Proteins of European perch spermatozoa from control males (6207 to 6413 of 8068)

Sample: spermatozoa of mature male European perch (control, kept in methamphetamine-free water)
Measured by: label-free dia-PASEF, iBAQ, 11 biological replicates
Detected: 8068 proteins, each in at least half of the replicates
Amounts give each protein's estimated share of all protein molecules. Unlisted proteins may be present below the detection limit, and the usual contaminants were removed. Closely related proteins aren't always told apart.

| Rank | Gene | Protein name | Share (ppm) | Detected in |
| --- | --- | --- | --- | --- |
| 6207 | PFLUV_G00244700 | Telomere length regulation protein TEL2 homolog | 2.4 | 9/11 |
| 6208 | EPR50_G00015460 | RNA helicase | 2.4 | 10/11 |
| 6209 | EPR50_G00233750 | C2H2-type domain-containing protein | 2.4 | 8/11 |
| 6210 | EPR50_G00058740 | VWFA domain-containing protein | 2.4 | 11/11 |
| 6211 | PFLUV_G00097050 | Kielin/chordin-like protein | 2.4 | 10/11 |
| 6212 | PFLUV_G00197590 | Nudix hydrolase domain-containing protein | 2.4 | 6/11 |
| 6213 | EPR50_G00151350 | Uncharacterized protein | 2.4 | 7/11 |
| 6214 | EPR50_G00004340 | Uncharacterized protein | 2.4 | 11/11 |
| 6215 | PFLUV_G00268560 | Glycogen [starch] synthase | 2.4 | 7/11 |
| 6216 | PFLUV_G00073580 | Tyrosine-protein kinase | 2.4 | 8/11 |
| 6217 | EPR50_G00006020 | Polypeptide N-acetylgalactosaminyltransferase | 2.4 | 8/11 |
| 6218 | EPR50_G00192090 | RRM domain-containing protein | 2.4 | 6/11 |
| 6219 | PFLUV_G00128430 | Laminin subunit gamma-1 | 2.4 | 11/11 |
| 6220 | EPR50_G00019860 | MICAL-like protein 1 | 2.4 | 7/11 |
| 6221 | PFLUV_G00031580 | Myosin-binding protein C, cardiac-type | 2.4 | 10/11 |
| 6222 | PFLUV_G00249260 | IF rod domain-containing protein | 2.4 | 6/11 |
| 6223 | PFLUV_G00108220 | Tyrosine-protein kinase | 2.4 | 7/11 |
| 6224 | EPR50_G00210750 | Actin interacting protein 3-like C-terminal domain-containing protein | 2.4 | 11/11 |
| 6225 | EPR50_G00113240 | Ig-like domain-containing protein | 2.4 | 11/11 |
| 6226 | PFLUV_G00046900 | C2H2-type domain-containing protein | 2.4 | 8/11 |
| 6227 | EPR50_G00188930 | C2 domain-containing protein | 2.4 | 10/11 |
| 6228 | PFLUV_G00183330 | C2H2-type domain-containing protein | 2.4 | 6/11 |
| 6229 | PFLUV_G00167310 | Ig-like domain-containing protein | 2.4 | 6/11 |
| 6230 | PFLUV_G00110800 | Fcf2 pre-rRNA processing C-terminal domain-containing protein | 2.4 | 7/11 |
| 6231 | EPR50_G00096380 | FERM, RhoGEF and pleckstrin domain-containing protein 2 | 2.4 | 8/11 |
| 6232 | PFLUV_G00007420 | protein kinase C | 2.4 | 7/11 |
| 6233 | EPR50_G00126010 | Protein kinase domain-containing protein | 2.4 | 8/11 |
| 6234 | PFLUV_G00031390 | AAA+ ATPase domain-containing protein | 2.4 | 8/11 |
| 6235 | EPR50_G00093870 | Phospholipid-transporting ATPase | 2.4 | 8/11 |
| 6236 | EPR50_G00019880 | RNA helicase | 2.4 | 7/11 |
| 6237 | MED16 | Mediator of RNA polymerase II transcription subunit 16 | 2.4 | 10/11 |
| 6238 | PFLUV_G00222610 | Ca2+-activated K+ channel Slowpoke-like C-terminal domain-containing protein | 2.4 | 6/11 |
| 6239 | PFLUV_G00083260 | Proline and serine-rich protein 3 | 2.4 | 6/11 |
| 6240 | EPR50_G00004860 | Cell cycle progression protein 1 | 2.4 | 7/11 |
| 6241 | PFLUV_G00074810 | RUN domain-containing protein | 2.4 | 10/11 |
| 6242 | PFLUV_G00004000 | CKK domain-containing protein | 2.4 | 8/11 |
| 6243 | EPR50_G00173650 | DED domain-containing protein | 2.4 | 9/11 |
| 6244 | FTSJ3 | pre-rRNA processing protein FTSJ3 | 2.4 | 8/11 |
| 6245 | PFLUV_G00117530 | TIR domain-containing protein | 2.4 | 6/11 |
| 6246 | EPR50_G00159810 | Protein kinase domain-containing protein | 2.4 | 7/11 |
| 6247 | PFLUV_G00138900 | RRM domain-containing protein | 2.4 | 7/11 |
| 6248 | EPR50_G00085710 | Protein kinase domain-containing protein | 2.4 | 8/11 |
| 6249 | PFLUV_G00217870 | Cleavage and polyadenylation specificity factor subunit 3 | 2.4 | 6/11 |
| 6250 | PFLUV_G00221260 | Pentacotripeptide-repeat region of PRORP domain-containing protein | 2.4 | 9/11 |
| 6251 | PFLUV_G00039990 | Short transient receptor potential channel 4-associated protein | 2.4 | 8/11 |
| 6252 | PFLUV_G00205070 | Strawberry notch AAA domain-containing protein | 2.4 | 11/11 |
| 6253 | PFLUV_G00065370 | E1A-binding protein p400 | 2.4 | 11/11 |
| 6254 | PFLUV_G00024800 | Protocadherin Fat 4-like | 2.4 | 8/11 |
| 6255 | PFLUV_G00148820 | Contactin associated protein-like 5a | 2.4 | 8/11 |
| 6256 | EPR50_G00019780 | Ral guanine nucleotide dissociation stimulator-like 1 | 2.4 | 8/11 |
| 6257 | PFLUV_G00075160 | Protein kinase domain-containing protein | 2.4 | 9/11 |
| 6258 | PFLUV_G00038030 | Vacuolar protein sorting 13 homolog C | 2.4 | 9/11 |
| 6259 | PFLUV_G00080900 | Activating signal cointegrator 1 complex subunit 3 | 2.4 | 11/11 |
| 6260 | EPR50_G00215450 | E3 ubiquitin protein ligase | 2.4 | 8/11 |
| 6261 | PFLUV_G00070050 | DNA polymerase epsilon catalytic subunit | 2.4 | 11/11 |
| 6262 | PFLUV_G00195980 | Calx-beta domain-containing protein | 2.4 | 6/11 |
| 6263 | CTU2 | Cytoplasmic tRNA 2-thiolation protein 2 | 2.4 | 6/11 |
| 6264 | EPR50_G00099190 | Obscurin | 2.4 | 11/11 |
| 6265 | PFLUV_G00026440 | Myosin motor domain-containing protein | 2.4 | 8/11 |
| 6266 | PFLUV_G00193470 | SLAIN motif-containing protein-like | 2.4 | 6/11 |
| 6267 | PFLUV_G00010180 | F-box domain-containing protein | 2.4 | 7/11 |
| 6268 | PFLUV_G00106020 | Origin recognition complex subunit 1 | 2.4 | 11/11 |
| 6269 | PFLUV_G00191710 | Microtubule-associated tumor suppressor candidate 2 | 2.4 | 10/11 |
| 6270 | PFLUV_G00215900 | N-acetyltransferase domain-containing protein | 2.4 | 8/11 |
| 6271 | PFLUV_G00043200 | Anion exchange protein | 2.4 | 9/11 |
| 6272 | PFLUV_G00102350 | Cholesteryl ester transfer protein | 2.3 | 6/11 |
| 6273 | PFLUV_G00113630 | Uncharacterized protein | 2.3 | 6/11 |
| 6274 | PFLUV_G00078630 | BTB domain-containing protein | 2.3 | 6/11 |
| 6275 | EPR50_G00151470 | non-specific serine/threonine protein kinase | 2.3 | 11/11 |
| 6276 | PFLUV_G00100290 | Gamma-tubulin complex component 6 | 2.3 | 10/11 |
| 6277 | PFLUV_G00136810 | BTB domain-containing protein | 2.3 | 8/11 |
| 6278 | PFLUV_G00144280 | Polypeptide N-acetylgalactosaminyltransferase | 2.3 | 7/11 |
| 6279 | PFLUV_G00218090 | DH domain-containing protein | 2.3 | 8/11 |
| 6280 | PFLUV_G00174080 | Fibronectin type-III domain-containing protein | 2.3 | 7/11 |
| 6281 | PFLUV_G00151380 | PH domain-containing protein | 2.3 | 10/11 |
| 6282 | EPR50_G00190510 | mitogen-activated protein kinase kinase kinase | 2.3 | 10/11 |
| 6283 | EPR50_G00002640 | RNA polymerase-associated protein LEO1 | 2.3 | 7/11 |
| 6284 | PFLUV_G00108650 | Zinc-ribbon domain-containing protein | 2.3 | 9/11 |
| 6285 | PFLUV_G00103670 | dual-specificity kinase | 2.3 | 6/11 |
| 6286 | EPR50_G00088100 | Death domain-containing protein | 2.3 | 9/11 |
| 6287 | PFLUV_G00071840 | DNA excision repair protein ERCC-6-like 2 | 2.3 | 9/11 |
| 6288 | PFLUV_G00091980 | Rho guanine nucleotide exchange factor 2 | 2.3 | 10/11 |
| 6289 | PFLUV_G00100630 | Protein phosphatase 1H | 2.3 | 6/11 |
| 6290 | PFLUV_G00217430 | Protein kinase domain-containing protein | 2.3 | 7/11 |
| 6291 | PFLUV_G00258180 | Transferrin receptor protein 1 | 2.3 | 7/11 |
| 6292 | EPR50_G00009660 | RWD domain-containing protein | 2.3 | 9/11 |
| 6293 | PFLUV_G00150270 | Ig-like domain-containing protein | 2.3 | 7/11 |
| 6294 | EPR50_G00231920 | Fibrinogen C-terminal domain-containing protein | 2.3 | 7/11 |
| 6295 | PFLUV_G00162560 | Alpha-1,4 glucan phosphorylase | 2.3 | 8/11 |
| 6296 | EPR50_G00113700 | PiggyBac transposable element-derived protein domain-containing protein | 2.3 | 6/11 |
| 6297 | EPR50_G00179960 | Ankyrin-3-like | 2.3 | 11/11 |
| 6298 | EPR50_G00176680 | Aminotransferase class I/classII domain-containing protein | 2.3 | 6/11 |
| 6299 | PFLUV_G00277070 | DBF4-type domain-containing protein | 2.3 | 6/11 |
| 6300 | PFLUV_G00155930 | Mitochondrial transcription termination factor 3 | 2.3 | 7/11 |
| 6301 | PFLUV_G00173830 | BAH domain-containing protein | 2.3 | 9/11 |
| 6302 | EPR50_G00093840 | Uncharacterized protein | 2.3 | 9/11 |
| 6303 | EPR50_G00157990 | SRCR domain-containing protein | 2.3 | 8/11 |
| 6304 | EPR50_G00144890 | Shisa family member 7 | 2.3 | 6/11 |
| 6305 | EPR50_G00036080 | Immunoglobulin-like and fibronectin type III domain-containing protein 1 | 2.3 | 10/11 |
| 6306 | PFLUV_G00192230 | Pecanex-like protein | 2.3 | 7/11 |
| 6307 | EPR50_G00192010 | Unconventional myosin-VI | 2.3 | 10/11 |
| 6308 | EPR50_G00230160 | SAM domain-containing protein | 2.3 | 10/11 |
| 6309 | PFLUV_G00133240 | FYVE-type domain-containing protein | 2.3 | 9/11 |
| 6310 | PFLUV_G00060070 | Neural cell adhesion molecule L1-like protein | 2.3 | 9/11 |
| 6311 | PFLUV_G00094940 | Transporter | 2.3 | 7/11 |
| 6312 | EPR50_G00223560 | RabBD domain-containing protein | 2.3 | 7/11 |
| 6313 | PFLUV_G00053030 | Cerebral cavernous malformations 2 harmonin-homology domain-containing protein | 2.3 | 7/11 |
| 6314 | EPR50_G00003500 | LIM zinc-binding domain-containing protein | 2.3 | 8/11 |
| 6315 | PFLUV_G00247350 | DUF255 domain-containing protein | 2.3 | 6/11 |
| 6316 | EPR50_G00114240 | [histone H3]-trimethyl-L-lysine(27) demethylase | 2.3 | 9/11 |
| 6317 | PFLUV_G00034310 | MAM domain-containing glycosylphosphatidylinositol anchor protein 1 | 2.3 | 10/11 |
| 6318 | EPR50_G00204620 | Pecanex-like protein | 2.3 | 7/11 |
| 6319 | PFLUV_G00003790 | Chromo domain-containing protein | 2.3 | 6/11 |
| 6320 | EPR50_G00000450 | Peptidase M12B domain-containing protein | 2.3 | 9/11 |
| 6321 | PFLUV_G00035980 | HMG box domain-containing protein | 2.3 | 7/11 |
| 6322 | EPR50_G00188390 | RecF/RecN/SMC N-terminal domain-containing protein | 2.3 | 11/11 |
| 6323 | PFLUV_G00012360 | Potassium channel voltage dependent KCNQ C-terminal domain-containing protein | 2.3 | 7/11 |
| 6324 | EPR50_G00064060 | PLAC domain-containing protein | 2.3 | 9/11 |
| 6325 | EPR50_G00001380 | SOCS box domain-containing protein | 2.3 | 6/11 |
| 6326 | PFLUV_G00203010 | BTB domain-containing protein | 2.3 | 6/11 |
| 6327 | PFLUV_G00040610 | EGF domain-specific O-linked N-acetylglucosamine transferase | 2.3 | 6/11 |
| 6328 | PFLUV_G00272310 | Peptidase M12B domain-containing protein | 2.3 | 8/11 |
| 6329 | PFLUV_G00133350 | Uncharacterized protein | 2.3 | 11/11 |
| 6330 | PFLUV_G00078290 | RGS domain-containing protein | 2.3 | 6/11 |
| 6331 | EPR50_G00070780 | Frizzled-6 | 2.3 | 6/11 |
| 6332 | PFLUV_G00103010 | NACHT domain-containing protein | 2.3 | 10/11 |
| 6333 | PFLUV_G00122400 | protein-serine/threonine phosphatase | 2.3 | 7/11 |
| 6334 | PFLUV_G00176760 | C2H2-type domain-containing protein | 2.3 | 6/11 |
| 6335 | PFLUV_G00139400 | Plasmalemma vesicle associated protein a | 2.3 | 7/11 |
| 6336 | PFLUV_G00209370 | SH3 domain-containing protein | 2.3 | 9/11 |
| 6337 | EPR50_G00190060 | Laminin subunit alpha-2 | 2.3 | 11/11 |
| 6338 | PFLUV_G00035360 | LIM zinc-binding domain-containing protein | 2.3 | 9/11 |
| 6339 | PFLUV_G00123770 | [Histone H3]-dimethyl-L-lysine(36) demethylase | 2.3 | 8/11 |
| 6340 | EPR50_G00215600 | FHA domain-containing protein | 2.3 | 10/11 |
| 6341 | EPR50_G00019030 | LIM zinc-binding domain-containing protein | 2.3 | 11/11 |
| 6342 | EPR50_G00083050 | CARMIL C-terminal domain-containing protein | 2.3 | 11/11 |
| 6343 | PFLUV_G00189630 | AF4/FMR2 C-terminal homology domain-containing protein | 2.3 | 11/11 |
| 6344 | PFLUV_G00233840 | DNA mismatch repair proteins mutS family domain-containing protein | 2.3 | 9/11 |
| 6345 | PFLUV_G00206430 | Adenomatous polyposis coli protein | 2.3 | 11/11 |
| 6346 | EPR50_G00144660 | CARMIL C-terminal domain-containing protein | 2.3 | 10/11 |
| 6347 | EPR50_G00027240 | PH domain-containing protein | 2.3 | 7/11 |
| 6348 | PFLUV_G00142890 | Myosin motor domain-containing protein | 2.3 | 10/11 |
| 6349 | EPR50_G00188570 | F-box domain-containing protein | 2.3 | 8/11 |
| 6350 | PFLUV_G00143920 | DMAP1-binding domain-containing protein | 2.3 | 11/11 |
| 6351 | PFLUV_G00194140 | Myosin motor domain-containing protein | 2.3 | 11/11 |
| 6352 | PFLUV_G00153350 | Protein TOPAZ1 | 2.3 | 10/11 |
| 6353 | PFLUV_G00127700 | DNA-directed RNA polymerase subunit beta | 2.3 | 9/11 |
| 6354 | PFLUV_G00017830 | T-box domain-containing protein | 2.3 | 7/11 |
| 6355 | PFLUV_G00041620 | RING-type E3 ubiquitin transferase | 2.3 | 6/11 |
| 6356 | PFLUV_G00156690 | Solute carrier family 45 member 4 | 2.3 | 7/11 |
| 6357 | EPR50_G00176330 | Signal-induced proliferation-associated 1-like protein 2 | 2.3 | 10/11 |
| 6358 | PFLUV_G00149710 | F5/8 type C domain-containing protein | 2.3 | 10/11 |
| 6359 | EPR50_G00101270 | Nucleoprotein TPR/MLP1 domain-containing protein | 2.3 | 10/11 |
| 6360 | PFLUV_G00171550 | Uncharacterized protein | 2.3 | 9/11 |
| 6361 | PFLUV_G00042350 | SLIT-ROBO Rho GTPase-activating protein 2 | 2.3 | 8/11 |
| 6362 | PFLUV_G00062220 | E3 ubiquitin-protein ligase | 2.3 | 8/11 |
| 6363 | PFLUV_G00165790 | DH domain-containing protein | 2.3 | 8/11 |
| 6364 | EPR50_G00163400 | N-acetyltransferase domain-containing protein | 2.3 | 6/11 |
| 6365 | EPR50_G00129760 | VWFA domain-containing protein | 2.3 | 8/11 |
| 6366 | EPR50_G00001180 | ADAMTS-like protein 3 | 2.3 | 8/11 |
| 6367 | EPR50_G00102310 | SH2 domain-containing protein | 2.3 | 9/11 |
| 6368 | EPR50_G00078880 | NACHT domain-containing protein | 2.3 | 9/11 |
| 6369 | EPR50_G00132760 | RNA helicase | 2.3 | 8/11 |
| 6370 | PFLUV_G00170810 | RING-type E3 ubiquitin transferase | 2.3 | 11/11 |
| 6371 | EPR50_G00078010 | Uncharacterized protein | 2.3 | 8/11 |
| 6372 | EPR50_G00024480 | ENTH domain-containing protein | 2.3 | 6/11 |
| 6373 | PFLUV_G00003880 | DnaJ homolog subfamily A member 3, mitochondrial | 2.3 | 8/11 |
| 6374 | PFLUV_G00026640 | SH3 domain-containing protein | 2.3 | 7/11 |
| 6375 | PFLUV_G00065820 | Tenascin | 2.3 | 7/11 |
| 6376 | PFLUV_G00225920 | Proto-oncogene tyrosine-protein kinase receptor Ret | 2.3 | 7/11 |
| 6377 | PFLUV_G00004720 | Fork-head domain-containing protein | 2.3 | 9/11 |
| 6378 | PFLUV_G00192580 | Rho-GAP domain-containing protein | 2.3 | 10/11 |
| 6379 | PFLUV_G00193920 | Bromo domain-containing protein | 2.3 | 10/11 |
| 6380 | PFLUV_G00043100 | Extended synaptotagmin-like protein 1b | 2.3 | 10/11 |
| 6381 | PFLUV_G00248870 | Lysine-specific demethylase | 2.3 | 11/11 |
| 6382 | EPR50_G00011830 | LRRCT domain-containing protein | 2.3 | 7/11 |
| 6383 | EPR50_G00055540 | PX domain-containing protein | 2.3 | 6/11 |
| 6384 | EPR50_G00160230 | 2,3-cyclic-nucleotide 3-phosphodiesterase | 2.3 | 8/11 |
| 6385 | EPR50_G00025790 | Dedicator of cytokinesis protein 10 | 2.3 | 10/11 |
| 6386 | PFLUV_G00177210 | USP domain-containing protein | 2.3 | 10/11 |
| 6387 | PFLUV_G00162600 | Mitogen-activated protein kinase kinase kinase kinase | 2.3 | 7/11 |
| 6388 | PFLUV_G00143930 | CASP8 and FADD-like apoptosis regulator | 2.3 | 6/11 |
| 6389 | PFLUV_G00137450 | Tr-type G domain-containing protein | 2.3 | 7/11 |
| 6390 | PFLUV_G00175010 | PH domain-containing protein | 2.3 | 9/11 |
| 6391 | PFLUV_G00043170 | Inositol 1,4,5-trisphosphate receptor | 2.3 | 11/11 |
| 6392 | EPR50_G00117420 | MSP domain-containing protein | 2.3 | 6/11 |
| 6393 | PFLUV_G00266690 | protein-tyrosine-phosphatase | 2.3 | 9/11 |
| 6394 | EPR50_G00184980 | CRAL-TRIO domain-containing protein | 2.3 | 9/11 |
| 6395 | PFLUV_G00012200 | FAM83 N-terminal domain-containing protein | 2.3 | 8/11 |
| 6396 | EPR50_G00151180 | Multifunctional fusion protein | 2.3 | 8/11 |
| 6397 | PFLUV_G00220210 | Cell division cycle 5-like protein | 2.3 | 6/11 |
| 6398 | EPR50_G00145730 | HMG box domain-containing protein | 2.3 | 10/11 |
| 6399 | PFLUV_G00120740 | NEDD4-binding protein 3 | 2.3 | 8/11 |
| 6400 | PFLUV_G00228560 | Vitellogenin domain-containing protein | 2.3 | 11/11 |
| 6401 | PFLUV_G00033980 | GCF C-terminal domain-containing protein | 2.3 | 9/11 |
| 6402 | PFLUV_G00202400 | C2H2-type domain-containing protein | 2.3 | 8/11 |
| 6403 | PFLUV_G00057210 | G-protein coupled receptors family 3 profile domain-containing protein | 2.3 | 7/11 |
| 6404 | PFLUV_G00085020 | C2H2-type domain-containing protein | 2.3 | 11/11 |
| 6405 | PFLUV_G00031010 | Cation/H+ exchanger domain-containing protein | 2.3 | 8/11 |
| 6406 | PFLUV_G00156590 | GATA-type domain-containing protein | 2.3 | 11/11 |
| 6407 | PFLUV_G00255040 | 5-oxoprolinase, ATP-hydrolysing | 2.3 | 9/11 |
| 6408 | PFLUV_G00218840 | Visual system homeobox 1 | 2.3 | 6/11 |
| 6409 | EPR50_G00152350 | ABC transporter domain-containing protein | 2.3 | 7/11 |
| 6410 | PFLUV_G00011720 | SH3 and PX domain-containing protein 2A | 2.3 | 9/11 |
| 6411 | PFLUV_G00220510 | WD repeat-containing and planar cell polarity effector protein fritz homolog | 2.3 | 8/11 |
| 6412 | EPR50_G00194180 | Protein kinase domain-containing protein | 2.3 | 7/11 |
| 6413 | PFLUV_G00054230 | Basement membrane-specific heparan sulfate proteoglycan core protein | 2.3 | 9/11 |